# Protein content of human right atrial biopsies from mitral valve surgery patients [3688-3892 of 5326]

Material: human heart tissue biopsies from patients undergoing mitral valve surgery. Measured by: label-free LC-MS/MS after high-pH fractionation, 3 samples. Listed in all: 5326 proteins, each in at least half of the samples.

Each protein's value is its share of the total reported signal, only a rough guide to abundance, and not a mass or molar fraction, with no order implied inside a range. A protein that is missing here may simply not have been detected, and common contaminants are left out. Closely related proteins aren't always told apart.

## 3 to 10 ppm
• Multidrug resistance-associated protein 1 (ABCC1)
• Acylphosphatase-1 (ACYP1)
• A-kinase anchor protein 7 isoform gamma (AKAP7)
• AP-1 complex subunit gamma-1 (AP1G1)
• ADP-ribosylation factor 5 (ARF5)
• Rho GTPase-activating protein 12 (ARHGAP12)
• Rho guanine nucleotide exchange factor 1 (ARHGEF1)
• Rho guanine nucleotide exchange factor 10-like protein (ARHGEF10L)
• Rho guanine nucleotide exchange factor 2 (ARHGEF2)
• arylsulfatase A (ARSA)
• Apoptosis regulator BAX (BAX)
• Pre-mRNA-splicing factor SPF27 (BCAS2)
• UPF0449 protein C19orf25 (C19orf25)
• cathelicidin antimicrobial peptide (CAMP)
• Carnosine synthase 1 (CARNS1)
• calcium/calmodulin-dependent serine protein kinase (MAGUK family) (CASK)
• Caspase-1 (CASP1)
• Core-binding factor subunit beta (CBFB)
• Chromobox protein homolog 5 (CBX5)
• Girdin (CCDC88A)
• Cyclin-dependent kinase 5 (CDK5)
• Centrosomal protein of 170 kDa (CEP170)
• Complement factor H-related protein 2 (CFHR2)
• Cingulin-like protein 1 (CGNL1)
• Cartilage intermediate layer protein 1 (CILP)
• H(+)/Cl(-) exchange transporter 7 (CLCN7)
• Methylosome subunit pICln (CLNS1A)
• Conserved oligomeric Golgi complex subunit 2 (COG2)
• Conserved oligomeric Golgi complex subunit 3 (COG3)
• collagen, type IV, alpha 3 (Goodpasture antigen) binding protein (COL4A3BP)
• COMM domain-containing protein 10 (COMMD10)
• COMM domain-containing protein 5 (COMMD5)
• Copine-5 (CPNE5)
• Cleavage and polyadenylation specificity factor subunit 7 (CPSF7)
• Protein cereblon (CRBN)
• C-terminal-binding protein 2 (CTBP2)
• Homeobox protein cut-like 1 (CUX1)
• DCN1-like protein 2 (DCUN1D2)
• Triacylglycerol hydrolase DDHD2 (DDHD2)
• ATP-dependent RNA helicase DHX29 (DHX29)
• DnaJ homolog subfamily C member 10 (DNAJC10)
• Dedicator of cytokinesis protein 9 (DOCK9)
• Elongation factor-like GTPase 1 (EFL1)
• Etoposide-induced protein 2.4 homolog (EI24)
• Engulfment and cell motility protein 1 (ELMO1)
• EMILIN-2 (EMILIN2)
• Transcription and mRNA export factor ENY2 (ENY2)
• Ephrin type-A receptor 4 (EPHA4)
• Coagulation factor XIII B chain (F13B)
• family with sequence similarity 120B (FAM120B)
• Fc fragment of IgG, low affinity IIIa, receptor (CD16a) (FCGR3A)
• Peptidyl-prolyl cis-trans isomerase FKBP10 (FKBP10)
• Formin-binding protein 4 (FNBP4)
• Protein farnesyltransferase subunit beta (FNTB)
• Tissue alpha-L-fucosidase (FUCA1)
• UAP56-interacting factor (FYTTD1)
• GTPase-activating protein and VPS9 domain-containing protein 1 (GAPVD1)
• Grancalcin (GCA)
• Glycerophosphodiester phosphodiesterase 1 (GDE1)
• Gem-associated protein 5 (GEMIN5)
• Vitamin K-dependent gamma-carboxylase (GGCX)
• Glucose-induced degradation protein 8 homolog (GID8)
• GTPase IMAP family member 1 (GIMAP1)
• PDZ domain-containing protein GIPC1 (GIPC1)
• Glycolipid transfer protein (GLTP)
• Guanine nucleotide-binding protein G(i) subunit alpha-3 (GNAI3)
• Histone H1.1 (H1-1)
• Very-long-chain (3R)-3-hydroxyacyl-CoA dehydratase 2 (HACD2)
• Histone deacetylase 7 (HDAC7)
• HLA class II histocompatibility antigen, DP beta 1 chain (HLA-DPB1)
• Huntingtin-interacting protein K (HYPK)
• Interferon regulatory factor 2-binding protein 1 (IRF2BP1)
• Interferon regulatory factor 2-binding protein 2 (IRF2BP2)
• Intersectin-2 (ITSN2)
• Jupiter microtubule associated homolog 2 (JPT2)
• Ragulator complex protein LAMTOR4 (LAMTOR4)
• LanC-like protein 2 (LANCL2)
• La-related protein 7 (LARP7)
• Lethal(2) giant larvae protein homolog 1 (LLGL1)
• Protein LSM12 (LSM12)
• LYR motif-containing protein 9 (LYRM9)
• Leucine zipper transcription factor-like protein 1 (LZTFL1)
• Dolichyl-diphosphooligosaccharide--protein glycosyltransferase subunit MAGT1 (MAGT1)
• DNA replication licensing factor MCM3 (MCM3)
• Mini-chromosome maintenance complex-binding protein (MCMBP)
• E3 ubiquitin-protein ligase MIB2 (MIB2)
• ER membrane protein complex subunit 5 (MMGT1)
• Myosin phosphatase Rho-interacting protein (MPRIP)
• Large ribosomal subunit protein bL35m (MRPL35)
• Methionyl-tRNA formyltransferase, mitochondrial (MTFMT)
• Bifunctional methylenetetrahydrofolate dehydrogenase/cyclohydrolase 2, mitochondrial (MTHFD2L)
• Maturin (MTURN)
• Interferon-induced GTP-binding protein Mx1 (MX1)
• N-alpha-acetyltransferase 25, NatB auxiliary subunit (NAA25)
• NBAS subunit of NRZ tethering complex (NBAS)
• SH2/SH3 adapter protein NCK1 (NCK1)
• Cytoplasmic protein NCK2 (NCK2)
• Nicastrin (NCSTN)
• Nucleoporin NDC1 (NDC1)
• NADH dehydrogenase [ubiquinone] 1 alpha subcomplex assembly factor 8 (NDUFAF8)
• Nuclear factor 1 C-type (NFIC)
• NACHT, LRR and PYD domains-containing protein 12 (NLRP12)
• Nucleolar and coiled-body phosphoprotein 1 (NOLC1)
• FMR1-interacting protein NUFIP2 (NUFIP2)
• Nuclear pore complex protein Nup153 (NUP153)
• Nucleoporin Nup43 (NUP43)
• Protein OS-9 (OS9)
• OTU domain containing 6B (OTUD6B)
• Protein PAXX (PAXX)
• Phosducin-like protein 3 (PDCL3)
• Pyridoxal-dependent decarboxylase domain-containing protein 1 (PDXDC1)
• Peflin (PEF1)
• Geranylgeranyl transferase type-1 subunit beta (PGGT1B)
• Phytanoyl-CoA dioxygenase domain-containing protein 1 (PHYHD1)
• Phosphatidylinositol 4-kinase type 2-alpha (PI4K2A)
• Serine/threonine-protein kinase N2 (PKN2)
• 1-phosphatidylinositol 4,5-bisphosphate phosphodiesterase beta-3 (PLCB3)
• Procollagen-lysine,2-oxoglutarate 5-dioxygenase 1 (PLOD1)
• Multifunctional procollagen lysine hydroxylase and glycosyltransferase LH3 (PLOD3)
• Plexin-A4 (PLXNA4)
• Pinin (PNN)
• Patatin-like phospholipase domain-containing protein 4 (PNPLA4)
• Calcium-independent phospholipase A2-gamma (PNPLA8)
• Podocan (PODN)
• polymerase (DNA-directed), delta interacting protein 3 (POLDIP3)
• DNA-directed RNA polymerase II subunit RPB3 (POLR2C)
• DNA-directed RNA polymerases I, II, and III subunit RPABC1 (POLR2E)
• DNA-directed RNA polymerase II subunit RPB9 (POLR2I)
• diphosphoinositol pentakisphosphate kinase 2 (PPIP5K2)
• Protein phosphatase 1G (PPM1G)
• Protein phosphatase 1 regulatory subunit 3D (PPP1R3D)
• Major prion protein (PRNP)
• U4/U6 small nuclear ribonucleoprotein Prp3 (PRPF3)
• Proteasome activator complex subunit 4 (PSME4)
• Tyrosine-protein phosphatase non-receptor type 6 (PTPN6)
• Ras-related protein Rab-28 (RAB28)
• Rab-like protein 6 (RABL6)
• Ras-associated and pleckstrin homology domains-containing protein 1 (RAPH1)
• Probable arginine--tRNA ligase, mitochondrial (RARS2)
• RNA-binding protein 20 (RBM20)
• RNA binding motif protein 26 (RBM26)
• RNA-binding protein 8A (RBM8A)
• All-trans-retinol 13,14-reductase (RETSAT)
• Ral guanine nucleotide dissociation stimulator-like 2 (RGL2)
• RAD50-interacting protein 1 (RINT1)
• Ribonuclease T2 (RNASET2)
• E3 ubiquitin-protein ligase RNF31 (RNF31)
• Protein XRP2 (RP2)
• RUS family member 1 (RUSF1)
• Myotubularin-related protein 5 (SBF1)
• N-terminal kinase-like protein (SCYL1)
• Protein transport protein Sec24D (SEC24D)
• Translocation protein SEC63 homolog (SEC63)
• Selenoprotein F (SELENOF)
• Selenide, water dikinase 2 (SEPHS2)
• Small EDRK-rich factor 2 (SERF2)
• Splicing factor 3B subunit 4 (SF3B4)
• Small G protein signaling modulator 1 (SGSM1)
• Sex hormone-binding globulin (SHBG)
• SHC-transforming protein 1 (SHC1)
• Solute carrier family 12 member 7 (SLC12A7)
• Anion exchange protein 3 (SLC4A3)
• Mothers against decapentaplegic homolog 2 (SMAD2)
• Sphingomyelin phosphodiesterase (SMPD1)
• SNW domain-containing protein 1 (SNW1)
• Signal peptide peptidase-like 2A (SPPL2A)
• Serine palmitoyltransferase 1 (SPTLC1)
• Serine/arginine repetitive matrix protein 1 (SRRM1)
• Signal transducing adapter molecule 2 (STAM2)
• Signal transducer and activator of transcription 5B (STAT5B)
• stromal interaction molecule 1 (STIM1)
• Striatin-4 (STRN4)
• Syntaxin-17 (STX17)
• Syntaxin-binding protein 6 (STXBP6)
• Succinyl-CoA:glutarate CoA-transferase (SUGCT)
• Inactive C-alpha-formylglycine-generating enzyme 2 (SUMF2)
• TBC1 domain family member 5 (TBC1D5)
• Tubulin-specific chaperone C (TBCC)
• T-box transcription factor TBX20 (TBX20)
• Dimethyladenosine transferase 1, mitochondrial (TFB1M)
• Transmembrane protein 14C (TMEM14C)
• Torsin-1A (TOR1A)
• Two pore channel protein 1 (TPCN1)
• EKC/KEOPS complex subunit TPRKB (TPRKB)
• Trafficking protein particle complex subunit 11 (TRAPPC11)
• Trafficking protein particle complex subunit 12 (TRAPPC12)
• Trafficking protein particle complex subunit 5 (TRAPPC5)
• TSC22 domain family protein 4 (TSC22D4)
• Translocator protein (TSPO)
• Gamma-tubulin complex component 2 (TUBGCP2)
• Thioredoxin-interacting protein (TXNIP)
• Ubiquitin domain-containing protein UBFD1 (UBFD1)
• Upstream-binding protein 1 (UBP1)
• Ubiquilin-4 (UBQLN4)
• Ubiquitin-conjugating enzyme E2 variant 3 (UEVLD)
• Uridine 5'-monophosphate synthase (UMPS)
• Vesicle transport protein USE1 (USE1)
• Ubiquitin carboxyl-terminal hydrolase 19 (USP19)
• Vesicle-associated membrane protein 5 (VAMP5)
• Vacuolar protein sorting-associated protein 18 homolog (VPS18)
• Vacuolar protein sorting-associated protein 26C (VPS26C)
• Vacuolar protein sorting-associated protein 37B (VPS37B)
• WD repeat domain phosphoinositide-interacting protein 3 (WDR45B)
• Protein zer-1 homolog (ZER1)
• Zinc finger protein ZPR1 (ZPR1)